# Zea mays LOC100193830 (40S ribosomal protein S8) [B4FGG1]

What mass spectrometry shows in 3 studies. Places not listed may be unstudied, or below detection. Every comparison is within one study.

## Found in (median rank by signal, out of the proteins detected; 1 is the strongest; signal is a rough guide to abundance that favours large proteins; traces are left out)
embryo; rank 780 of 1700 (1 study)
root; rank 1700 of 5200 (1 study)

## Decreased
leaves of popcorn inbred line P2 (high nitrogen use efficiency) at V6 stage | low nitrogen (10% N) vs high nitrogen (100% N) | 2× (n=3)
roots of popcorn inbred line L80 (low nitrogen use efficiency) at V6 stage | low nitrogen (10% N) vs high nitrogen (100% N) | quantified only in L80 high N (n=3)